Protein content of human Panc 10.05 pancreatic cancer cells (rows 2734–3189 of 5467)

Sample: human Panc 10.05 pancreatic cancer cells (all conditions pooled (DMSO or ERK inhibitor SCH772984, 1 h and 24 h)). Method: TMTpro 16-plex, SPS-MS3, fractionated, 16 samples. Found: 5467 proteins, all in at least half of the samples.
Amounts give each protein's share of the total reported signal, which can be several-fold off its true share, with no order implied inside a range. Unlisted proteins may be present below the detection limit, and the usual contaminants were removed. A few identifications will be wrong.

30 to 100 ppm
ACOT13 (Acyl-coenzyme A thioesterase 13); ACSF3 (Malonate--CoA ligase ACSF3, mitochondrial); AIDA (Axin interactor, dorsalization-associated protein); AIFM2 (Ferroptosis suppressor protein 1); ANKRD52 (Serine/threonine-protein phosphatase 6 regulatory ankyrin repeat subunit C); ANKS1A (Ankyrin repeat and SAM domain-containing protein 1A); ANO6 (Anoctamin-6); APOBEC3B (DNA dC->dU-editing enzyme APOBEC-3B); APPL1 (DCC-interacting protein 13-alpha); ARFIP2 (Arfaptin-2); ARL6IP1 (ADP-ribosylation factor-like protein 6-interacting protein 1); ARPIN (Arpin); ASAP1 (Arf-GAP with SH3 domain, ANK repeat and PH domain-containing protein 1).
ASPSCR1 (Tether containing UBX domain for GLUT4); ATM (Serine-protein kinase ATM); ATP5MF (ATP synthase F(0) complex subunit f, mitochondrial); ATP6AP1 (V-type proton ATPase subunit S1); BCKDHB (2-oxoisovalerate dehydrogenase subunit beta, mitochondrial); BLOC1S1 (Biogenesis of lysosome-related organelles complex 1 subunit 1); C7orf25 (UPF0415 protein C7orf25); CAMLG (Guided entry of tail-anchored proteins factor CAMLG); CAMSAP2 (Calmodulin-regulated spectrin-associated protein 2); CAPN7 (Calpain-7); CASP7 (Caspase-7); CCDC43 (Coiled-coil domain-containing protein 43); CCNH (Cyclin-H).
CDC40 (Pre-mRNA-processing factor 17); CDK7 (Cyclin-dependent kinase 7); CDKAL1 (Threonylcarbamoyladenosine tRNA methylthiotransferase); CEP350 (Centrosome-associated protein 350); CHAF1B (Chromatin assembly factor 1 subunit B); CHD8 (Chromodomain-helicase-DNA-binding protein 8); CHTF18 (Chromosome transmission fidelity protein 18 homolog); CHTOP (Chromatin target of PRMT1 protein); CIB1 (Calcium and integrin-binding protein 1); CIRBP (Cold-inducible RNA-binding protein); CLDN7 (Claudin-7); CLPB (Mitochondrial disaggregase); CMTR2 (Cap-specific mRNA (nucleoside-2'-O-)-methyltransferase 2).
CNOT2 (CCR4-NOT transcription complex subunit 2); COA7 (Cytochrome c oxidase assembly factor 7); COG2 (Conserved oligomeric Golgi complex subunit 2); COG4 (Conserved oligomeric Golgi complex subunit 4); CPD (Carboxypeptidase D); CSPG4 (Chondroitin sulfate proteoglycan 4); CST6 (Cystatin-M); CSTF1 (Cleavage stimulation factor subunit 1); CTDSPL2 (CTD small phosphatase-like protein 2); CWC22 (Pre-mRNA-splicing factor CWC22 homolog); CWC27 (Spliceosome-associated protein CWC27 homolog); CYB5A (Cytochrome b5); DCAF1 (DDB1- and CUL4-associated factor 1).
DDI2 (Protein DDI1 homolog 2); DENND4C (DENN domain-containing protein 4C); DIMT1 (Dimethyladenosine transferase); DLG5 (Disks large homolog 5); DNAJA3 (DnaJ homolog subfamily A member 3, mitochondrial); DPF2 (Zinc finger protein ubi-d4); DYNLL2 (Dynein light chain 2, cytoplasmic); ECD (Protein ecdysoneless homolog); ECT2 (Protein ECT2); EEF2K (Eukaryotic elongation factor 2 kinase); EHMT2 (Histone-lysine N-methyltransferase EHMT2); EMC8 (ER membrane protein complex subunit 8); ENDOG (Endonuclease G, mitochondrial).
ERCC2 (General transcription and DNA repair factor IIH helicase subunit XPD); ERCC3 (General transcription and DNA repair factor IIH helicase/translocase subunit XPB); ERGIC3 (Endoplasmic reticulum-Golgi intermediate compartment protein 3); ERLEC1 (Endoplasmic reticulum lectin 1); ERVK3-1 (Endogenous retrovirus group K3 member 1); ESRP2 (Epithelial splicing regulatory protein 2); EXPH5 (Exophilin-5); FAM118B (Protein FAM118B); FAR1 (Fatty acyl-CoA reductase 1); FASTKD2 (FAST kinase domain-containing protein 2, mitochondrial); FBXO22 (F-box only protein 22); FBXO38 (F-box only protein 38); FBXW11 (F-box/WD repeat-containing protein 11).
FGD6 (FYVE, RhoGEF and PH domain-containing protein 6); FLOT1 (Flotillin-1); FOCAD (Focadhesin); FOSL1 (Fos-related antigen 1); FSBP (Fibrinogen silencer-binding protein); FSTL1 (Follistatin-related protein 1); FUCA2 (Plasma alpha-L-fucosidase); GABARAP (Gamma-aminobutyric acid receptor-associated protein); GABPA (GA-binding protein alpha chain); GADD45GIP1 (Large ribosomal subunit protein mL64); GALNT5 (Polypeptide N-acetylgalactosaminyltransferase 5); GATM (Glycine amidinotransferase, mitochondrial); GCDH (Glutaryl-CoA dehydrogenase, mitochondrial).
GGA1 (ADP-ribosylation factor-binding protein GGA1); GLYR1 (Cytokine-like nuclear factor N-PAC); GMPPB (Mannose-1-phosphate guanylyltransferase catalytic subunit beta); GNAI3 (Guanine nucleotide-binding protein G(i) subunit alpha-3); GNB2 (Guanine nucleotide-binding protein G(I)/G(S)/G(T) subunit beta-2); GOLGA1 (Golgin subfamily A member 1); GOLGA5 (Golgin subfamily A member 5); GOLM2 (Protein GOLM2); GPR89B/GPR89A (Golgi pH regulator B); GSTZ1 (Maleylacetoacetate isomerase); GTF2B (Transcription initiation factor IIB); GTF3C3 (General transcription factor 3C polypeptide 3); GYG1 (Glycogenin-1).
HACD2 (Very-long-chain (3R)-3-hydroxyacyl-CoA dehydratase 2); HEBP2 (Heme-binding protein 2); HNMT (Histamine N-methyltransferase); HNRNPLL (Heterogeneous nuclear ribonucleoprotein L-like); HS1BP3 (HCLS1-binding protein 3); IAH1 (Isoamyl acetate-hydrolyzing esterase 1 homolog); IDH3G (Isocitrate dehydrogenase [NAD] subunit gamma, mitochondrial); IKBKG (NF-kappa-B essential modulator); INTS6 (Integrator complex subunit 6); ISCU (Iron-sulfur cluster assembly enzyme ISCU); ITM2B (Integral membrane protein 2B); KAT7 (Histone acetyltransferase KAT7); KDSR (3-ketodihydrosphingosine reductase).
KIF20A (Kinesin-like protein KIF20A); KLHL36 (Kelch-like protein 36); KNL1 (Outer kinetochore KNL1 complex subunit KNL1); KYAT3 (Kynurenine--oxoglutarate transaminase 3); LEMD2 (LEM domain-containing protein 2); LENG8 (Leukocyte receptor cluster member 8); LIPA (Lysosomal acid lipase/cholesteryl ester hydrolase); LLGL1 (Lethal(2) giant larvae protein homolog 1); LSR (Lipolysis-stimulated lipoprotein receptor); MAN1B1 (Endoplasmic reticulum mannosyl-oligosaccharide 1,2-alpha-mannosidase); MAN2C1 (Alpha-mannosidase 2C1); MAP1A (Microtubule-associated protein 1A); MAP3K7 (Mitogen-activated protein kinase kinase kinase 7).
MAP7 (Ensconsin); MED12 (Mediator of RNA polymerase II transcription subunit 12); MED15 (Mediator of RNA polymerase II transcription subunit 15); MED24 (Mediator of RNA polymerase II transcription subunit 24); MIA2 (Melanoma inhibitory activity protein 2); MOSPD2 (Motile sperm domain-containing protein 2); MRI1 (Methylthioribose-1-phosphate isomerase); MROH6 (Maestro heat-like repeat-containing protein family member 6); MRPL24 (Large ribosomal subunit protein uL24m); MRPL27 (Large ribosomal subunit protein bL27m); MRPS23 (Small ribosomal subunit protein mS23); MRPS25 (Small ribosomal subunit protein mS25); MRPS30 (Large ribosomal subunit protein mL65).
MRTFB (Myocardin-related transcription factor B); MTHFS (5-formyltetrahydrofolate cyclo-ligase); MTIF2 (Translation initiation factor IF-2, mitochondrial); MYL6B (Myosin light chain 6B); MYO19 (Unconventional myosin-XIX); NADK2 (NAD kinase 2, mitochondrial); NCOA2 (Nuclear receptor coactivator 2); NCSTN (Nicastrin); NDUFB11 (NADH dehydrogenase [ubiquinone] 1 beta subcomplex subunit 11, mitochondrial); NECAP2 (Adaptin ear-binding coat-associated protein 2); NEMF (Ribosome quality control complex subunit NEMF); NFAT5 (Nuclear factor of activated T-cells 5); NFKB1 (Nuclear factor NF-kappa-B p105 subunit).
NFX1 (Transcriptional repressor NF-X1); NIT1 (Deaminated glutathione amidase); NOL3 (Nucleolar protein 3); NOP16 (Nucleolar protein 16); NPTN (Neuroplastin); NSL1 (Kinetochore-associated protein NSL1 homolog); NUDT15 (Nucleotide triphosphate diphosphatase NUDT15); NUDT19 (Acyl-coenzyme A diphosphatase NUDT19); OARD1 (ADP-ribose glycohydrolase OARD1); OGFOD1 (Prolyl 3-hydroxylase OGFOD1); ORC4 (Origin recognition complex subunit 4); ORC5 (Origin recognition complex subunit 5); OS9 (Protein OS-9).
OSTC (Oligosaccharyltransferase complex subunit OSTC); PAF1 (RNA polymerase II-associated factor 1 homolog); PAIP1 (Polyadenylate-binding protein-interacting protein 1); PATL1 (Protein PAT1 homolog 1); PFDN2 (Prefoldin subunit 2); PFDN4 (Prefoldin subunit 4); PHLDB1 (Pleckstrin homology-like domain family B member 1); PI4K2A (Phosphatidylinositol 4-kinase type 2-alpha); PIGS (GPI-anchor transamidase component PIGS); PIGU (GPI-anchor transamidase component PIGU); PIK3R1 (Phosphatidylinositol 3-kinase regulatory subunit alpha); PIR (Pirin); PLEKHA1 (Pleckstrin homology domain-containing family A member 1).
PLEKHA6 (Pleckstrin homology domain-containing family A member 6); PLEKHA7 (Pleckstrin homology domain-containing family A member 7); POLD2 (DNA polymerase delta subunit 2); POLE (DNA polymerase epsilon catalytic subunit A); POLR2J/POLR2J3/POLR2J2 (DNA-directed RNA polymerase II subunit RPB11-a); POLR3A (DNA-directed RNA polymerase III subunit RPC1); POM121C (Nuclear envelope pore membrane protein POM 121C); PPHLN1 (Periphilin-1); PPIG (Peptidyl-prolyl cis-trans isomerase G); PPIH (Peptidyl-prolyl cis-trans isomerase H); PPP1R11 (E3 ubiquitin-protein ligase PPP1R11); PPP1R9B (Neurabin-2); PPP2R5A (Serine/threonine-protein phosphatase 2A 56 kDa regulatory subunit alpha isoform).
PPP3CA (Protein phosphatase 3 catalytic subunit alpha); PREPL (Prolyl endopeptidase-like); PRKCI (Protein kinase C iota type); PSMG1 (Proteasome assembly chaperone 1); PSPH (Phosphoserine phosphatase); PTAR1 (Protein prenyltransferase alpha subunit repeat-containing protein 1); PTPN2 (Tyrosine-protein phosphatase non-receptor type 2); PUM1 (Pumilio homolog 1); PYCARD (Apoptosis-associated speck-like protein containing a CARD); PYM1 (Partner of Y14 and mago); QRICH1 (Transcriptional regulator QRICH1); RAB18 (Ras-related protein Rab-18); RB1CC1 (RB1-inducible coiled-coil protein 1).
RBBP9 (Serine hydrolase RBBP9); RBM19 (Probable RNA-binding protein 19); RCOR1 (REST corepressor 1); RFC1 (Replication factor C subunit 1); RHOT2 (Mitochondrial Rho GTPase 2); RIN1 (Ras and Rab interactor 1); RINT1 (RAD50-interacting protein 1); RIOX1 (Ribosomal oxygenase 1); RNF181 (E3 ubiquitin-protein ligase RNF181); RPAP1 (RNA polymerase II-associated protein 1); RRP8 (Ribosomal RNA-processing protein 8); RTKN (Rhotekin); S100A14 (Protein S100-A14).
SAR1B (Small COPII coat GTPase SAR1B); SCAMP4 (Secretory carrier-associated membrane protein 4); SDE2 (Splicing regulator SDE2); SDHAF2 (Succinate dehydrogenase assembly factor 2, mitochondrial); SFSWAP (Splicing factor, suppressor of white-apricot homolog); SFT2D3 (Vesicle transport protein SFT2C); SH3RF1 (E3 ubiquitin-protein ligase SH3RF1); SMC6 (Structural maintenance of chromosomes protein 6); SMIM12 (Small integral membrane protein 12); SNRPG/SNRPGP15 (Small nuclear ribonucleoprotein G); SNTB1 (Beta-1-syntrophin); SNX8 (Sorting nexin-8); SRC (Proto-oncogene tyrosine-protein kinase Src).
SREK1 (Splicing regulatory glutamine/lysine-rich protein 1); STAP2 (Signal-transducing adaptor protein 2); STAT5B (Signal transducer and activator of transcription 5B); STAU2 (Double-stranded RNA-binding protein Staufen homolog 2); STIM1 (Stromal interaction molecule 1); STING1 (Stimulator of interferon genes protein); STX6 (Syntaxin-6); STX7 (Syntaxin-7); STXBP1 (Syntaxin-binding protein 1); SUMO1 (Small ubiquitin-related modifier 1); SYNJ2 (Synaptojanin-2); SYPL1 (Synaptophysin-like protein 1); TBC1D4 (TBC1 domain family member 4).
TBC1D9B (TBC1 domain family member 9B); TBCC (Tubulin-specific chaperone C); THOC5 (THO complex subunit 5); THUMPD3 (tRNA (guanine(6)-N(2))-methyltransferase THUMP3); TIA1 (Cytotoxic granule associated RNA binding protein TIA1); TJP3 (Tight junction protein ZO-3); TLCD1 (TLC domain-containing protein 1); TMEM43 (Transmembrane protein 43); TMEM70 (Transmembrane protein 70, mitochondrial); TMEM87A (Transmembrane protein 87A); TMTC3 (Protein O-mannosyl-transferase TMTC3); TMX2 (Thioredoxin-related transmembrane protein 2); TNRC6B (Trinucleotide repeat-containing gene 6B protein).
TOM1L1 (TOM1-like protein 1); TOR1AIP2 (Torsin-1A-interacting protein 2); TRAPPC3 (Trafficking protein particle complex subunit 3); TRAPPC8 (Trafficking protein particle complex subunit 8); TRIM23 (E3 ubiquitin-protein ligase TRIM23); TTC17 (Tetratricopeptide repeat protein 17); TXNRD2 (Thioredoxin reductase 2, mitochondrial); UBA3 (NEDD8-activating enzyme E1 catalytic subunit); UBE2Q1 (Ubiquitin-conjugating enzyme E2 Q1); UBE3C (Ubiquitin-protein ligase E3C); UBR2 (E3 ubiquitin-protein ligase UBR2); UBXN6 (UBX domain-containing protein 6); UCK2 (Uridine-cytidine kinase 2).
UPF3B (Regulator of nonsense transcripts 3B); URI1 (Unconventional prefoldin RPB5 interactor 1); UROD (Uroporphyrinogen decarboxylase); USP34 (Ubiquitin carboxyl-terminal hydrolase 34); USP40 (Ubiquitin carboxyl-terminal hydrolase 40); UTP25 (U3 small nucleolar RNA-associated protein 25 homolog); VKORC1 (Vitamin K epoxide reductase complex subunit 1); VPS18 (Vacuolar protein sorting-associated protein 18 homolog); VPS33A (Vacuolar protein sorting-associated protein 33A); VPS33B (Vacuolar protein sorting-associated protein 33B); VPS53 (Vacuolar protein sorting-associated protein 53 homolog); WDR18 (WD repeat-containing protein 18); WDR26 (WD repeat-containing protein 26).
WDR46 (WD repeat-containing protein 46); WDR6 (tRNA (34-2'-O)-methyltransferase regulator WDR6); WDR77 (Methylosome protein WDR77); WIPF2 (WAS/WASL-interacting protein family member 2); WIPI2 (WD repeat domain phosphoinositide-interacting protein 2); XRCC1 (DNA repair protein XRCC1); ZC3H4 (Zinc finger CCCH domain-containing protein 4); ZC3H7A (Zinc finger CCCH domain-containing protein 7A); ZDHHC13 (Palmitoyltransferase ZDHHC13); ZFTRAF1 (Zinc finger TRAF-type-containing protein 1); ZMYND11 (Zinc finger MYND domain-containing protein 11); ZNF598 (E3 ubiquitin-protein ligase ZNF598); ZNF687 (Zinc finger protein 687).

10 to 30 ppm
ABHD12 (Lysophosphatidylserine lipase ABHD12); ADPGK (ADP-dependent glucokinase); AFAP1L2 (Actin filament-associated protein 1-like 2); AFTPH (Aftiphilin); AK4 (Adenylate kinase 4, mitochondrial); AKT1S1 (Proline-rich AKT1 substrate 1); ARAF (Serine/threonine-protein kinase A-Raf); ARHGEF6 (Rho guanine nucleotide exchange factor 6); ARID4B (AT-rich interactive domain-containing protein 4B); ASDURF (ASNSD1 upstream open reading frame protein); ATF7IP (Activating transcription factor 7-interacting protein 1); ATG4B (Cysteine protease ATG4B); ATP2B1 (Plasma membrane calcium-transporting ATPase 1); AVEN (Cell death regulator Aven).
BCR (Breakpoint cluster region protein); BLM (RecQ-like DNA helicase BLM); BLOC1S3 (Biogenesis of lysosome-related organelles complex 1 subunit 3); BRAP (BRCA1-associated protein); BRD3 (Bromodomain-containing protein 3); CAMSAP3 (Calmodulin-regulated spectrin-associated protein 3); CAP2 (Adenylyl cyclase-associated protein 2); CCDC93 (Coiled-coil domain-containing protein 93); CCNB2 (G2/mitotic-specific cyclin-B2); CD47 (Leukocyte surface antigen CD47); CHD3 (Chromodomain-helicase-DNA-binding protein 3); CHUK (Inhibitor of nuclear factor kappa-B kinase subunit alpha); CIAO2B (Cytosolic iron-sulfur assembly component 2B); COBLL1 (Cordon-bleu protein-like 1).
COX7A2L (Cytochrome c oxidase subunit 7A2-like, mitochondrial); CRYBG3 (Very large A-kinase anchor protein); CSTF2 (Cleavage stimulation factor subunit 2); CTSV (Cathepsin L2); CTSZ (Cathepsin Z); DDB2 (DNA damage-binding protein 2); DDX28 (Probable ATP-dependent RNA helicase DDX28); DDX31 (ATP-dependent DNA helicase DDX31); DDX49 (Probable ATP-dependent RNA helicase DDX49); DOHH (Deoxyhypusine hydroxylase); ECHDC1 (Ethylmalonyl-CoA decarboxylase); EIPR1 (EARP and GARP complex-interacting protein 1); ENAH (Protein enabled homolog); ETNK1 (Ethanolamine kinase 1).
FASTKD5 (FAST kinase domain-containing protein 5, mitochondrial); FNBP1 (Formin-binding protein 1); FNDC3A (Fibronectin type-III domain-containing protein 3A); FNDC3B (Fibronectin type III domain-containing protein 3B); FYCO1 (FYVE and coiled-coil domain-containing protein 1); GFM2 (Ribosome-releasing factor 2, mitochondrial); GLRX5 (Glutaredoxin-related protein 5, mitochondrial); GOLIM4 (Golgi integral membrane protein 4); GTF2H2C/GTF2H2 (General transcription factor IIH subunit 2-like protein); GTPBP2 (GTP-binding protein 2); GTPBP6 (Putative GTP-binding protein 6); HABP2 (Factor VII-activating protease); HAUS5 (HAUS augmin-like complex subunit 5); HDAC7 (Histone deacetylase 7).
HEXIM1 (Protein HEXIM1); HGH1 (Protein HGH1 homolog); HIF1AN (Hypoxia-inducible factor 1-alpha inhibitor); HLA-E (HLA class I histocompatibility antigen, alpha chain E); HYPK (Huntingtin-interacting protein K); IFIT5 (Interferon-induced protein with tetratricopeptide repeats 5); IL6ST (Interleukin-6 receptor subunit beta); IMP3 (U3 small nucleolar ribonucleoprotein protein IMP3); IPO8 (Importin-8); IRF2BP2 (Interferon regulatory factor 2-binding protein 2); ISOC2 (Isochorismatase domain-containing protein 2); KDM2A (Lysine-specific demethylase 2A); KIF3A (Kinesin-like protein KIF3A); KLC2 (Kinesin light chain 2).
LCMT1 (Leucine carboxyl methyltransferase 1); LPCAT1 (Lysophosphatidylcholine acyltransferase 1); LRCH3 (DISP complex protein LRCH3); MAP3K20 (Mitogen-activated protein kinase kinase kinase 20); MARCHF5 (E3 ubiquitin-protein ligase MARCHF5); MB21D2 (Nucleotidyltransferase MB21D2); MCCC1 (Methylcrotonoyl-CoA carboxylase subunit alpha, mitochondrial); MEMO1 (Protein MEMO1); MICU1 (Calcium uptake protein 1, mitochondrial); MIDEAS (Mitotic deacetylase-associated SANT domain protein); MIER1 (Mesoderm induction early response protein 1); MLH1 (DNA mismatch repair protein Mlh1); MPHOSPH6 (M-phase phosphoprotein 6); MSMO1 (Methylsterol monooxygenase 1).
MT-ATP8 (ATP synthase F(0) complex subunit 8); MTG2 (Mitochondrial ribosome-associated GTPase 2); MYO9A (Unconventional myosin-IXa); NCOA6 (Nuclear receptor coactivator 6); NDUFAF4 (NADH dehydrogenase [ubiquinone] 1 alpha subcomplex assembly factor 4); NDUFS5 (NADH dehydrogenase [ubiquinone] iron-sulfur protein 5); NDUFS6 (NADH dehydrogenase [ubiquinone] iron-sulfur protein 6, mitochondrial); NFIC (Nuclear factor 1 C-type); NOP9 (Nucleolar protein 9); NUDCD2 (NudC domain-containing protein 2); OCRL (Inositol polyphosphate 5-phosphatase OCRL); ORMDL3 (ORM1-like protein 3); PARP10 (Protein mono-ADP-ribosyltransferase PARP10); PAXX (Protein PAXX).
PDCL3 (Phosducin-like protein 3); PHF14 (PHD finger protein 14); PI4KA (Phosphatidylinositol 4-kinase alpha); PIK3C3 (Phosphatidylinositol 3-kinase catalytic subunit type 3); PLEKHG3 (Pleckstrin homology domain-containing family G member 3); POLE3 (DNA polymerase epsilon subunit 3); POLE4 (DNA polymerase epsilon subunit 4); POLR2I (DNA-directed RNA polymerase II subunit RPB9); POTEE/POTEF (POTE ankyrin domain family member E); POU2F1 (POU domain, class 2, transcription factor 1); PPCDC (Phosphopantothenoylcysteine decarboxylase); PPIL4 (Peptidyl-prolyl cis-trans isomerase-like 4); PPP4C (Serine/threonine-protein phosphatase 4 catalytic subunit); PRKRA (Interferon-inducible double-stranded RNA-dependent protein kinase activator A).
PSMB10 (Proteasome subunit beta type-10); PSMB6 (Proteasome subunit beta type-6); PUM2 (Pumilio homolog 2); QRSL1 (Glutamyl-tRNA(Gln) amidotransferase subunit A, mitochondrial); RAB6D/RAB6C (Ras-related protein Rab-6D); RAB9A (Ras-related protein Rab-9A); RABEPK (Rab9 effector protein with kelch motifs); RBM33 (RNA-binding protein 33); RBM6 (RNA-binding protein 6); RBPJ (Recombining binding protein suppressor of hairless); REPIN1 (DNA-binding protein REPIN1); REPS1 (RalBP1-associated Eps domain-containing protein 1); RIPK2 (Receptor-interacting serine/threonine-protein kinase 2); SCO2 (Protein SCO2 homolog, mitochondrial).
SERPINE1 (Plasminogen activator inhibitor 1); SF3B5 (Splicing factor 3B subunit 5); SLC44A1 (Choline transporter-like protein 1); SMG8 (Nonsense-mediated mRNA decay factor SMG8); SMG9 (Nonsense-mediated mRNA decay factor SMG9); SMN1 (Survival motor neuron protein); SNX4 (Sorting nexin-4); SRPK2 (SRSF protein kinase 2); SURF4 (Surfeit locus protein 4); SYNE1 (Nesprin-1); TACO1 (Translational activator of cytochrome c oxidase 1); TASOR (Protein TASOR); TDRD7 (Tudor domain-containing protein 7); TIMM10 (Mitochondrial import inner membrane translocase subunit Tim10).
TMCO1 (Calcium load-activated calcium channel); TMED1 (Transmembrane emp24 domain-containing protein 1); TMED5 (Transmembrane emp24 domain-containing protein 5); TMEM263 (Transmembrane protein 263); TMT1A (Thiol S-methyltransferase TMT1A); TRIM14 (Tripartite motif-containing protein 14); TSC22D4 (TSC22 domain family protein 4); TWSG1 (Twisted gastrulation protein homolog 1); VPS39 (Vam6/Vps39-like protein); VPS8 (Vacuolar protein sorting-associated protein 8 homolog); WASH3P/WASH2P/WASHC1 (Putative WAS protein family homolog 3); WIZ (Protein Wiz); ZC2HC1A (Zinc finger C2HC domain-containing protein 1A); ZFAND5 (AN1-type zinc finger protein 5).
ZFP36L1 (mRNA decay activator protein ZFP36L1); ZFYVE16 (Zinc finger FYVE domain-containing protein 16); ZNF706 (Zinc finger protein 706).